## Mouse embryonic fibroblast proteome after 24 h of 0.5 mM glyoxal

Glyoxal is a reactive dicarbonyl that modifies lysine side chains to form carboxymethyllysine, one of the most common advanced glycation end products, which accumulate with age. SV40-immortalized mouse embryonic fibroblasts were exposed to 0.5 mM glyoxal for 24 h in a buffered salt solution with glucose and compared with cells kept in the same buffer without glyoxal.

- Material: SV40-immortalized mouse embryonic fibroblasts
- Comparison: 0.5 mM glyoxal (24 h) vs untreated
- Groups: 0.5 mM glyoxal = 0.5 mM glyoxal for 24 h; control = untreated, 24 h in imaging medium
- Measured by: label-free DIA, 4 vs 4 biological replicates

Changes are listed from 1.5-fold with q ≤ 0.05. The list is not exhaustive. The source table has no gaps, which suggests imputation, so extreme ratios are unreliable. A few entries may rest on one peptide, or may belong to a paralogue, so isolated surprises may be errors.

Of 4704 proteins compared, 2 were higher and 6 lower in “0.5 mM glyoxal” than in “control”.

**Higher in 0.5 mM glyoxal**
- Hmox1 [16x, 4/4 agree]
- Jun [2.6x, 4/4 agree]

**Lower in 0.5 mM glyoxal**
- Schip1, Schwannomin-interacting protein 1 [3.2x, 4/4 agree]
- Wdr1, WD repeat-containing protein 1 [2.7x, 4/4 agree]
- Clip1, CAP-Gly domain-containing linker protein 1 [2.5x, 4/4 agree]
- Asns, Asparagine synthetase [glutamine-hydrolyzing] [2x, 4/4 agree]
- App, Amyloid-beta precursor protein [1.8x, 4/4 agree]
- Igf2r, Cation-independent mannose-6-phosphate receptor [1.5x, 4/4 agree]

Heme oxygenase 1, a classic oxidative and electrophilic stress gene, is by far the strongest change, alongside a rise in the AP-1 factor Jun. Few proteins pass the test at this low dose, and several fall.